Proteome of FACS-sorted high endothelial venule cells from mouse lymph nodes (rows 1–392 of 8252)

High endothelial venules are specialised postcapillary vessels in lymph nodes whose cells display peripheral node addressin, a set of sulfated carbohydrate ligands for L-selectin that lets circulating lymphocytes enter the node. A few thousand of these cells were sorted by flow cytometry from mouse lymph nodes, taken both from mice lacking autophagy in these cells and from controls, during inflammation. The proteome was measured by label-free mass spectrometry and all samples were combined into a single ranking.

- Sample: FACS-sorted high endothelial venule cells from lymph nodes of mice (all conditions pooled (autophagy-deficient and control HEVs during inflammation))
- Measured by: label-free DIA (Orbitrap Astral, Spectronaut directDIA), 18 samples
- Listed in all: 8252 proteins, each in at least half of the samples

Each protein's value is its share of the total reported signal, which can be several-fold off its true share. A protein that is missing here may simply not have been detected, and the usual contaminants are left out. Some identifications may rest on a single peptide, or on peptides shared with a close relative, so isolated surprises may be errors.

- Hist2h2aa1 (Histone H2A type 2-A) [6%]
- H4c1 (Histone H4) [5.8%]
- H2bc7 (Histone H2B type 1-F/J/L) [4.3%]
- H3c1 (Histone H3.1) [2.8%]
- H1-3 (Histone H1.3) [2.3%]
- Fabp4 (Fatty acid-binding protein, adipocyte) [1.9%]
- Actg1 (Actin, cytoplasmic 2) [1.5%]
- H1-4 (Histone H1.4) [1.1%]
- Vim (Vimentin) [0.94%]
- H1-0 (Histone H1.0) [0.6%]
- H1-2 (Histone H1.2) [0.5%]
- Cd36 (Platelet glycoprotein 4) [0.48%]
- H1-5 (Histone H1.5) [0.46%]
- Eef1a1 (Elongation factor 1-alpha 1) [0.43%]
- Tubb4b (Tubulin beta-4B chain) [0.41%]
- Palm (Paralemmin-1) [0.38%]
- Gapdh (Glyceraldehyde-3-phosphate dehydrogenase) [0.36%]
- Calm1/Calm2/Calm3 (Calmodulin-1) [0.34%]
- Cavin1 (Caveolae-associated protein 1) [0.33%]
- Ppia (Peptidyl-prolyl cis-trans isomerase A) [0.33%]
- Tuba1b (Tubulin alpha-1B chain) [0.31%]
- Pdia3 (Protein disulfide-isomerase A3) [0.3%]
- Cav1 (Caveolin-1) [0.3%]
- Hmgb1 (High mobility group protein B1) [0.3%]
- Ywhab (14-3-3 protein beta/alpha) [0.3%]
- Cfl1 (Cofilin-1) [0.28%]
- Myl6 (Myosin light polypeptide 6) [0.27%]
- Actbl2 (Beta-actin-like protein 2) [0.26%]
- Hnrnpa2b1 (Heterogeneous nuclear ribonucleoproteins A2/B1) [0.26%]
- H2az1/H2az2 (Histone H2A.Z) [0.24%]
- Rdx (Radixin) [0.23%]
- Hspa5 (Endoplasmic reticulum chaperone BiP) [0.23%]
- Atp5f1a (ATP synthase F(1) complex subunit alpha, mitochondrial) [0.22%]
- P4hb (Protein disulfide-isomerase) [0.22%]
- Hspa8 (Heat shock cognate 71 kDa protein) [0.22%]
- Myl12b (Myosin regulatory light chain 12B) [0.22%]
- Myh9 (Myosin-9) [0.21%]
- Hnrnpa3 (Heterogeneous nuclear ribonucleoprotein A3) [0.21%]
- H1-1 (Histone H1.1) [0.21%]
- Calr (Calreticulin) [0.21%]
- Ehd2 (EH domain-containing protein 2) [0.2%]
- Atp5f1b (ATP synthase F(1) complex catalytic subunit beta, mitochondrial) [0.2%]
- Hsp90ab1 (Heat shock protein HSP 90-beta) [0.2%]
- Ywhaz (14-3-3 protein zeta/delta) [0.2%]
- Pfn1 (Profilin-1) [0.19%]
- Ptma (Prothymosin alpha) [0.19%]
- Slc25a4 (ADP/ATP translocase 1) [0.19%]
- Macroh2a1 (Core histone macro-H2A.1) [0.19%]
- Msn (Moesin) [0.18%]
- Anxa2 (Annexin A2) [0.17%]
- Slc25a5 (ADP/ATP translocase 2) [0.17%]
- Prdx1 (Peroxiredoxin-1) [0.17%]
- Tgm2 (Protein-glutamine gamma-glutamyltransferase 2) [0.16%]
- H2-Q7 (H-2 class I histocompatibility antigen, Q7 alpha chain) [0.16%]
- Tagln2 (Transgelin-2) [0.16%]
- Cavin2 (Caveolae-associated protein 2) [0.16%]
- Anxa5 (Annexin A5) [0.16%]
- Actn4 (Alpha-actinin-4) [0.15%]
- Mdh2 (Malate dehydrogenase, mitochondrial) [0.15%]
- Rps27a (Ubiquitin-ribosomal protein eS31 fusion protein) [0.15%]
- Sod1 (Superoxide dismutase [Cu-Zn]) [0.15%]
- Tpm3 (Tropomyosin alpha-3 chain) [0.15%]
- Asap2 (Arf-GAP with SH3 domain, ANK repeat and PH domain-containing protein 2) [0.14%]
- Hnrnpu (Heterogeneous nuclear ribonucleoprotein U) [0.14%]
- Myh10 (Myosin-10) [0.14%]
- Rap1b (Ras-related protein Rap-1b) [0.14%]
- Lmnb1 (Lamin-B1) [0.14%]
- Eno1 (Alpha-enolase) [0.13%]
- Aqp1 (Aquaporin-1) [0.13%]
- Hnrnpk (Heterogeneous nuclear ribonucleoprotein K) [0.13%]
- Ppib (Peptidyl-prolyl cis-trans isomerase B) [0.13%]
- Cdc42 (Cell division control protein 42 homolog) [0.13%]
- Hspb1 (Heat shock protein beta-1) [0.13%]
- Pdia6 (Protein disulfide-isomerase A6) [0.12%]
- Lmna (Prelamin-A/C) [0.12%]
- Hsp90b1 (Endoplasmin) [0.12%]
- Cyb5a (Cytochrome b5) [0.12%]
- Ywhaq (14-3-3 protein theta) [0.12%]
- Myh11 (Myosin-11) [0.11%]
- Ly6c1 (Lymphocyte antigen 6C1) [0.11%]
- Fabp5 (Fatty acid-binding protein 5) [0.11%]
- Itih2 (Inter-alpha-trypsin inhibitor heavy chain H2) [0.11%]
- Rplp2 (Large ribosomal subunit protein P2) [0.11%]
- H2-L (H-2 class I histocompatibility antigen, L-D alpha chain) [0.11%]
- Cltc (Clathrin heavy chain 1) [0.11%]
- Mtco2 (Cytochrome c oxidase subunit 2) [0.11%]
- Ldha (L-lactate dehydrogenase A chain) [0.11%]
- Hnrnpd (Heterogeneous nuclear ribonucleoprotein D0) [0.11%]
- Sptan1 (Spectrin alpha chain, non-erythrocytic 1) [0.11%]
- Prdx2 (Peroxiredoxin-2) [0.1%]
- Ahnak (AHNAK nucleoprotein (desmoyokin)) [0.1%]
- Sptbn1 (Spectrin beta chain, non-erythrocytic 1) [0.099%]
- Eef2 (Elongation factor 2) [0.098%]
- B2m (Beta-2-microglobulin) [0.098%]
- Aldoa (Fructose-bisphosphate aldolase A) [0.097%]
- Anp32a (Acidic leucine-rich nuclear phosphoprotein 32 family member A) [0.096%]
- Serpinh1 (Serpin H1) [0.095%]
- Hnrnpa1 (Heterogeneous nuclear ribonucleoprotein A1) [0.095%]
- Rab11b (Ras-related protein Rab-11B) [0.095%]
- Rac1 (Ras-related C3 botulinum toxin substrate 1) [0.093%]
- Txn (Thioredoxin) [0.093%]
- Gimap4 (GTPase IMAP family member 4) [0.093%]
- Rhoa (Transforming protein RhoA) [0.092%]
- Nme1 (Nucleoside diphosphate kinase A) [0.092%]
- Apoa1 (Apolipoprotein A-I) [0.091%]
- Slc25a3 (Solute carrier family 25 member 3) [0.089%]
- Hspe1 (10 kDa heat shock protein, mitochondrial) [0.089%]
- Psme1 (Proteasome activator complex subunit 1) [0.087%]
- Tuba3a (Tubulin alpha-3 chain) [0.087%]
- Mdh1 (Malate dehydrogenase, cytoplasmic) [0.087%]
- Tapbp (Tapasin) [0.086%]
- Vcp (Transitional endoplasmic reticulum ATPase) [0.086%]
- Bpifa2 (BPI fold-containing family A member 2) [0.086%]
- Mrps25 (Small ribosomal subunit protein mS25) [0.085%]
- Arhgdia (Rho GDP-dissociation inhibitor 1) [0.084%]
- Rpl6 (Large ribosomal subunit protein eL6) [0.083%]
- Arf1 (ADP-ribosylation factor 1) [0.083%]
- Itgb1 (Integrin beta-1) [0.083%]
- Fcgbp (Fc fragment of IgG binding protein) [0.082%]
- Ehd4 (EH domain-containing protein 4) [0.081%]
- Myo1c (Unconventional myosin-Ic) [0.081%]
- Dpysl2 (Dihydropyrimidinase-related protein 2) [0.08%]
- H2-K1 (H-2 class I histocompatibility antigen, K-B alpha chain) [0.079%]
- Canx (Calnexin) [0.077%]
- Vat1 (Synaptic vesicle membrane protein VAT-1 homolog) [0.077%]
- Ran (GTP-binding nuclear protein Ran) [0.077%]
- Trap1 (Heat shock protein 75 kDa, mitochondrial) [0.075%]
- Pkm (Pyruvate kinase PKM) [0.075%]
- Pecam1 (Platelet endothelial cell adhesion molecule) [0.074%]
- Ddx5 (Probable ATP-dependent RNA helicase DDX5) [0.074%]
- Cs (Citrate synthase, mitochondrial) [0.073%]
- Hnrnpab (Heterogeneous nuclear ribonucleoprotein A/B) [0.072%]
- A2m (Alpha-2-macroglobulin-P) [0.071%]
- Tkt (Transketolase) [0.071%]
- Anxa3 (Annexin A3) [0.07%]
- Lcp1 (Plastin-2) [0.07%]
- Sfn (14-3-3 protein sigma) [0.07%]
- Pcbp1 (Poly(rC)-binding protein 1) [0.07%]
- Npm1 (Nucleophosmin) [0.07%]
- Rps8 (Small ribosomal subunit protein eS8) [0.069%]
- Ndufa4 (Cytochrome c oxidase subunit NDUFA4) [0.069%]
- Psap (Prosaposin) [0.069%]
- Glycam1 (Glycosylation-dependent cell adhesion molecule 1) [0.069%]
- Aco2 (Aconitate hydratase, mitochondrial) [0.069%]
- Banf1 (Barrier-to-autointegration factor) [0.069%]
- Rpl18 (Large ribosomal subunit protein eL18) [0.069%]
- Hadhb (Trifunctional enzyme subunit beta, mitochondrial) [0.069%]
- Hnrnpl (Heterogeneous nuclear ribonucleoprotein L) [0.068%]
- Ywhae (14-3-3 protein epsilon) [0.068%]
- Lrrc59 (Leucine-rich repeat-containing protein 59) [0.068%]
- Rps18 (Small ribosomal subunit protein uS13) [0.068%]
- Cox4i1 (Cytochrome c oxidase subunit 4 isoform 1, mitochondrial) [0.068%]
- Rpl7 (Large ribosomal subunit protein uL30) [0.067%]
- Rpl13 (Large ribosomal subunit protein eL13) [0.067%]
- Fus (RNA-binding protein FUS) [0.067%]
- Glud1 (Glutamate dehydrogenase 1, mitochondrial) [0.067%]
- Hnrnph1 (Heterogeneous nuclear ribonucleoprotein H) [0.066%]
- Rps3 (Small ribosomal subunit protein uS3) [0.066%]
- Clic4 (Chloride intracellular channel protein 4) [0.066%]
- Hnrnpc (Heterogeneous nuclear ribonucleoproteins C1/C2) [0.066%]
- Flnb (Filamin-B) [0.066%]
- Atp5mf (ATP synthase F(0) complex subunit f, mitochondrial) [0.066%]
- Tpm4 (Tropomyosin alpha-4 chain) [0.065%]
- Srsf3 (Serine/arginine-rich splicing factor 3) [0.065%]
- Hspd1 (60 kDa heat shock protein, mitochondrial) [0.065%]
- Sfpq (Splicing factor, proline- and glutamine-rich) [0.064%]
- Srsf1 (Serine/arginine-rich splicing factor 1) [0.064%]
- Aldh2 (Aldehyde dehydrogenase, mitochondrial) [0.064%]
- Gnb2 (Guanine nucleotide-binding protein G(I)/G(S)/G(T) subunit beta-2) [0.064%]
- Tpm3-rs7 (Tropomyosin 3, related sequence 7) [0.064%]
- Atp5po (ATP synthase peripheral stalk subunit OSCP, mitochondrial) [0.063%]
- H2ax (Histone H2AX) [0.063%]
- Rpl14 (Large ribosomal subunit protein eL14) [0.063%]
- Pcbp2 (Poly(rC)-binding protein 2) [0.063%]
- Tubb5 (Tubulin beta-5 chain) [0.063%]
- Atp5me (ATP synthase F(0) complex subunit e, mitochondrial) [0.062%]
- Rpl4 (Large ribosomal subunit protein uL4) [0.062%]
- Rpl27a (Large ribosomal subunit protein uL15) [0.062%]
- Hnrnpm (Heterogeneous nuclear ribonucleoprotein M) [0.062%]
- Mgll (Monoglyceride lipase) [0.062%]
- Hspa9 (Stress-70 protein, mitochondrial) [0.062%]
- Ehd1 (EH domain-containing protein 1) [0.062%]
- Fkbp1a (Peptidyl-prolyl cis-trans isomerase FKBP1A) [0.061%]
- Capzb (F-actin-capping protein subunit beta) [0.061%]
- Nherf2 (Na(+)/H(+) exchange regulatory cofactor NHE-RF2) [0.061%]
- Ptbp1 (Polypyrimidine tract-binding protein 1) [0.061%]
- Rps6 (Small ribosomal subunit protein eS6) [0.06%]
- Tmsb4x (Thymosin beta-4) [0.06%]
- Gstm2 (Glutathione S-transferase Mu 2) [0.06%]
- Ctsd (Cathepsin D) [0.059%]
- Ncl (Nucleolin) [0.059%]
- Cyb5r3 (NADH-cytochrome b5 reductase 3) [0.058%]
- Ces2b (Carboxylic ester hydrolase) [0.058%]
- Tln1 (Talin-1) [0.058%]
- Ca4 (Carbonic anhydrase 4) [0.058%]
- Rab7a (Ras-related protein Rab-7a) [0.057%]
- Got2 (Aspartate aminotransferase, mitochondrial) [0.056%]
- Cav2 (Caveolin-2) [0.056%]
- Rps7 (Small ribosomal subunit protein eS7) [0.056%]
- Rpl36 (Large ribosomal subunit protein eL36) [0.056%]
- Plec (Plectin) [0.055%]
- Gnb1 (Guanine nucleotide-binding protein G(I)/G(S)/G(T) subunit beta-1) [0.055%]
- Vdac2 (Non-selective voltage-gated ion channel VDAC2) [0.055%]
- Arl6ip5 (PRA1 family protein 3) [0.055%]
- Myh14 (Myosin-14) [0.055%]
- Rps25 (Small ribosomal subunit protein eS25) [0.054%]
- Hmgb3 (High mobility group protein B3) [0.054%]
- Lgals1 (Galectin-1) [0.054%]
- Rps13 (Small ribosomal subunit protein uS15) [0.054%]
- Rpl17 (Large ribosomal subunit protein uL22) [0.053%]
- Clic5 (Chloride intracellular channel protein 5) [0.053%]
- Nono (Non-POU domain-containing octamer-binding protein) [0.053%]
- Hadha (Trifunctional enzyme subunit alpha, mitochondrial) [0.052%]
- Hsp90aa1 (Heat shock protein HSP 90-alpha) [0.052%]
- Dstn (Destrin) [0.052%]
- Rpl8 (Large ribosomal subunit protein uL2) [0.052%]
- Rpl12 (Large ribosomal subunit protein uL11) [0.052%]
- Hp1bp3 (Heterochromatin protein 1-binding protein 3) [0.052%]
- Flnc (Filamin-C) [0.052%]
- Tmpo (Lamina-associated polypeptide 2, isoforms alpha/zeta) [0.052%]
- Rpsa (Small ribosomal subunit protein uS2) [0.052%]
- Capza2 (F-actin-capping protein subunit alpha-2) [0.052%]
- Rpl10a (Large ribosomal subunit protein uL1) [0.051%]
- Srsf7 (Serine/arginine-rich splicing factor 7) [0.051%]
- Prdx3 (Thioredoxin-dependent peroxide reductase, mitochondrial) [0.051%]
- Acadl (Long-chain specific acyl-CoA dehydrogenase, mitochondrial) [0.051%]
- Serpinc1 (Antithrombin-III) [0.051%]
- Cd47 (Leukocyte surface antigen CD47) [0.051%]
- Eif5a (Eukaryotic translation initiation factor 5A-1) [0.051%]
- Kctd12 (BTB/POZ domain-containing protein KCTD12) [0.051%]
- Psmc5 (26S proteasome regulatory subunit 8) [0.051%]
- Rpl24 (Large ribosomal subunit protein eL24) [0.051%]
- Pgk1 (Phosphoglycerate kinase 1) [0.05%]
- Calu (Calumenin) [0.05%]
- Gnai2 (Guanine nucleotide-binding protein G(i) subunit alpha-2) [0.05%]
- Podxl (Podocalyxin) [0.05%]
- Atp5f1d (ATP synthase F(1) complex subunit delta, mitochondrial) [0.05%]
- Tufm (Elongation factor Tu, mitochondrial) [0.05%]
- Ca3 (Carbonic anhydrase 3) [0.05%]
- Tpi1 (Triosephosphate isomerase) [0.05%]
- Rps4x (Small ribosomal subunit protein eS4) [0.05%]
- Icam2 (Intercellular adhesion molecule 2) [0.05%]
- Ddx39b (Spliceosome RNA helicase Ddx39b) [0.049%]
- Rbmx (RNA-binding motif protein, X chromosome) [0.049%]
- Snrpd2 (Small nuclear ribonucleoprotein Sm D2) [0.049%]
- Etfa (Electron transfer flavoprotein subunit alpha, mitochondrial) [0.049%]
- Mif (Macrophage migration inhibitory factor) [0.049%]
- Actr3 (Actin-related protein 3) [0.048%]
- Gdi2 (Rab GDP dissociation inhibitor beta) [0.048%]
- Rps3a (Small ribosomal subunit protein eS1) [0.048%]
- Rpl23a (Large ribosomal subunit protein uL23) [0.048%]
- Taldo1 (Transaldolase) [0.048%]
- Park7 (Parkinson disease protein 7 homolog) [0.048%]
- Cd200 (OX-2 membrane glycoprotein) [0.047%]
- Hmgb2 (High mobility group protein B2) [0.047%]
- Vcl (Vinculin) [0.047%]
- Rps20 (Small ribosomal subunit protein uS10) [0.046%]
- Wars1 (Tryptophan--tRNA ligase, cytoplasmic) [0.046%]
- Ddx3x (ATP-dependent RNA helicase DDX3X) [0.046%]
- Rps2 (Small ribosomal subunit protein uS5) [0.046%]
- Rps15a (Small ribosomal subunit protein uS8) [0.046%]
- Rasip1 (Ras-interacting protein 1) [0.046%]
- Cox6b1 (Cytochrome c oxidase subunit 6B1) [0.046%]
- Rpl11 (Large ribosomal subunit protein uL5) [0.045%]
- Tardbp (TAR DNA-binding protein 43) [0.045%]
- Rpl15 (Large ribosomal subunit protein eL15) [0.045%]
- Hspa12b (Heat shock 70 kDa protein 12B) [0.045%]
- Acaa2 (3-ketoacyl-CoA thiolase, mitochondrial) [0.045%]
- Ywhah (14-3-3 protein eta) [0.045%]
- Clta (Clathrin light chain A) [0.045%]
- Rbm3 (RNA-binding protein 3) [0.045%]
- Rab10 (Ras-related protein Rab-10) [0.045%]
- Uqcrc1 (Cytochrome b-c1 complex subunit 1, mitochondrial) [0.044%]
- Rpl7a (Large ribosomal subunit protein eL8) [0.044%]
- Ctnna1 (Catenin alpha-1) [0.044%]
- Rab1a (Ras-related protein Rab-1A) [0.044%]
- Grn (Progranulin) [0.044%]
- Vamp3 (Vesicle-associated membrane protein 3) [0.044%]
- Sri (Sorcin) [0.044%]
- Rpl26 (Large ribosomal subunit protein uL24) [0.043%]
- Ctsb (Cathepsin B) [0.043%]
- Arpc3 (Actin-related protein 2/3 complex subunit 3) [0.043%]
- S100a10 (Protein S100-A10) [0.043%]
- Septin7 (Septin-7) [0.043%]
- Ptms (Parathymosin) [0.043%]
- Dbi (Acyl-CoA-binding protein) [0.043%]
- Rps14 (Small ribosomal subunit protein uS11) [0.043%]
- Rpn1 (Dolichyl-diphosphooligosaccharide--protein glycosyltransferase subunit 1) [0.042%]
- Ifitm3 (Interferon-induced transmembrane protein 3) [0.042%]
- Rpl27 (Large ribosomal subunit protein eL27) [0.042%]
- Cox6c (Cytochrome c oxidase subunit 6C) [0.042%]
- Sh3bgrl3 (SH3 domain-binding glutamic acid-rich-like protein 3) [0.042%]
- Rps9 (Small ribosomal subunit protein uS4) [0.042%]
- Rps12 (Small ribosomal subunit protein eS12) [0.042%]
- Pgrmc1 (Membrane-associated progesterone receptor component 1) [0.041%]
- Cox5a (Cytochrome c oxidase subunit 5A, mitochondrial) [0.041%]
- Anxa6 (Annexin A6) [0.041%]
- Rps16 (Small ribosomal subunit protein uS9) [0.041%]
- Ca2 (Carbonic anhydrase 2) [0.041%]
- Gstm1 (Glutathione S-transferase Mu 1) [0.041%]
- Atp5pd (ATP synthase peripheral stalk subunit d, mitochondrial) [0.041%]
- Atox1 (Copper transport protein ATOX1) [0.041%]
- Enpp4 (Bis(5'-adenosyl)-triphosphatase enpp4) [0.04%]
- Hnrnpr (Heterogeneous nuclear ribonucleoprotein R) [0.04%]
- Pdia4 (Protein disulfide-isomerase A4) [0.04%]
- Eif4a1 (Eukaryotic initiation factor 4A-I) [0.04%]
- Tap1 (Antigen peptide transporter 1) [0.04%]
- Clic1 (Chloride intracellular channel protein 1) [0.04%]
- Pebp1 (Phosphatidylethanolamine-binding protein 1) [0.04%]
- Rpl22 (Large ribosomal subunit protein eL22) [0.04%]
- Arpc1b (Actin-related protein 2/3 complex subunit 1B) [0.04%]
- Gpx1 (Glutathione peroxidase 1) [0.04%]
- Rps5 (Small ribosomal subunit protein uS7) [0.04%]
- Lbr (Delta(14)-sterol reductase LBR) [0.04%]
- Cox5b (Cytochrome c oxidase subunit 5B, mitochondrial) [0.04%]
- Psme2 (Proteasome activator complex subunit 2) [0.04%]
- Vdac1 (Non-selective voltage-gated ion channel VDAC1) [0.04%]
- Atp1a1 (Sodium/potassium-transporting ATPase subunit alpha-1) [0.04%]
- Syncrip (Heterogeneous nuclear ribonucleoprotein Q) [0.039%]
- Rplp0 (Large ribosomal subunit protein uL10) [0.039%]
- Atp1a2 (Sodium/potassium-transporting ATPase subunit alpha-2) [0.039%]
- Cox7a2 (Cytochrome c oxidase subunit 7A2, mitochondrial) [0.039%]
- Rps11 (Small ribosomal subunit protein uS17) [0.039%]
- Esam (Endothelial cell-selective adhesion molecule) [0.039%]
- Ddost (Dolichyl-diphosphooligosaccharide--protein glycosyltransferase 48 kDa subunit) [0.039%]
- Hnrnpa0 (Heterogeneous nuclear ribonucleoprotein A0) [0.039%]
- Pdlim1 (PDZ and LIM domain protein 1) [0.038%]
- Flna (Filamin-A) [0.038%]
- Cbx3 (Chromobox protein homolog 3) [0.038%]
- Phb1 (Prohibitin 1) [0.038%]
- Itga6 (Integrin alpha-6) [0.038%]
- Cd38 (ADP-ribosyl cyclase/cyclic ADP-ribose hydrolase 1) [0.038%]
- Hyou1 (Hypoxia up-regulated protein 1) [0.038%]
- Hnrnpf (Heterogeneous nuclear ribonucleoprotein F) [0.038%]
- Eif4a3 (Eukaryotic initiation factor 4A-III) [0.038%]
- Erh (Enhancer of rudimentary homolog) [0.038%]
- Anxa1 (Annexin A1) [0.038%]
- Rab5c (Ras-related protein Rab-5C) [0.038%]
- Actr2 (Actin-related protein 2) [0.037%]
- Nme2 (Nucleoside diphosphate kinase B) [0.037%]
- Lmnb2 (Lamin-B2) [0.037%]
- Rpl3 (Large ribosomal subunit protein uL3) [0.037%]
- Lasp1 (LIM and SH3 domain protein 1) [0.037%]
- Mug1 (Murinoglobulin-1) [0.037%]
- Lamp1 (Lysosome-associated membrane glycoprotein 1) [0.037%]
- Rpl13a (Large ribosomal subunit protein uL13) [0.037%]
- Prdx6 (Peroxiredoxin-6) [0.037%]
- Adh1 (Alcohol dehydrogenase 1) [0.036%]
- Eef1d (Elongation factor 1-delta) [0.036%]
- Ppp2r1a (Serine/threonine-protein phosphatase 2A 65 kDa regulatory subunit A alpha isoform) [0.036%]
- Crip2 (Cysteine-rich protein 2) [0.036%]
- Cd34 (Hematopoietic progenitor cell antigen CD34) [0.036%]
- Cavin3 (Caveolae-associated protein 3) [0.036%]
- Ube2n (Ubiquitin-conjugating enzyme E2 N) [0.036%]
- Entpd1 (Ectonucleoside triphosphate diphosphohydrolase 1) [0.036%]
- Etfb (Electron transfer flavoprotein subunit beta) [0.035%]
- Gm5478 (Predicted pseudogene 5478) [0.035%]
- Plvap (Plasmalemma vesicle-associated protein) [0.035%]
- Eef1b (Elongation factor 1-beta) [0.035%]
- Mtarc2 (Mitochondrial amidoxime reducing component 2) [0.035%]
- Dld (Dihydrolipoyl dehydrogenase, mitochondrial) [0.035%]
- H2ac21 (Histone H2A type 2-B) [0.035%]
- Rps28 (Small ribosomal subunit protein eS28) [0.035%]
- Ptges3 (Prostaglandin E synthase 3) [0.035%]
- Rps19 (Small ribosomal subunit protein eS19) [0.035%]
- Crip1 (Cysteine-rich protein 1) [0.034%]
- Capza1 (F-actin-capping protein subunit alpha-1) [0.034%]
- Sub1 (Activated RNA polymerase II transcriptional coactivator p15) [0.034%]
- Xdh (Xanthine dehydrogenase/oxidase) [0.034%]
- Acat1 (Acetyl-CoA acetyltransferase, mitochondrial) [0.034%]
- Dynll1 (Dynein light chain 1, cytoplasmic) [0.034%]
- Srsf2 (Serine/arginine-rich splicing factor 2) [0.034%]
- Eci1 (Enoyl-CoA delta isomerase 1, mitochondrial) [0.034%]
- Pls3 (Plastin-3) [0.033%]
- Lamp2 (Lysosome-associated membrane glycoprotein 2) [0.033%]
- Erp29 (Endoplasmic reticulum resident protein 29) [0.033%]
- Uba1 (Ubiquitin-like modifier-activating enzyme 1) [0.033%]
- Ilk (Scaffold protein ILK) [0.033%]
- Nup85 (Nuclear pore complex protein Nup85) [0.033%]
- Snrpg (Small nuclear ribonucleoprotein G) [0.033%]
- Sypl1 (Synaptophysin-like protein 1) [0.033%]
- Dpysl3 (Dihydropyrimidinase-related protein 3) [0.033%]
- Phb2 (Prohibitin-2) [0.033%]
- Ganab (Neutral alpha-glucosidase AB) [0.033%]
- Ces2e (Pyrethroid hydrolase Ces2e) [0.033%]
- Fbl (rRNA 2'-O-methyltransferase fibrillarin) [0.033%]
- Cnn3 (Calponin-3) [0.032%]
- Samhd1 (Deoxynucleoside triphosphate triphosphohydrolase SAMHD1) [0.032%]
- Tmx3 (Protein disulfide-isomerase TMX3) [0.032%]
- C3 (Complement C3) [0.032%]
- Plp2 (Proteolipid protein 2) [0.032%]
- Rab3d (Ras-related protein Rab-3D) [0.032%]

Caveolae components such as caveolin-1, caveolae-associated protein 1 and EHD2 rank high, as does the fatty acid translocase CD36, which fits an endothelial cell type. Histones and cytoskeletal proteins dominate the top, as is common when very small numbers of sorted cells are analysed. Sorted cells from lymphoid tissue can carry traces of blood and of neighbouring cells, so some proteins in the list may not come from the venule cells themselves.